**B13D24.010 (NADH-ubiquinone oxidoreductase 21.3 kDa subunit), Neurospora crassa**

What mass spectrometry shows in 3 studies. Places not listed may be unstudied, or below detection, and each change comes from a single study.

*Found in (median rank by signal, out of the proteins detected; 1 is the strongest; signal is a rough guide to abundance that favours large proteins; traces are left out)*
- mycelium | no. 1000 of 3600 (1 study)
- conidia | no. 1300 of 3600 (1 study)
- cultured cells | no. 1300 of 3200 (2 studies, 1100 to 1600)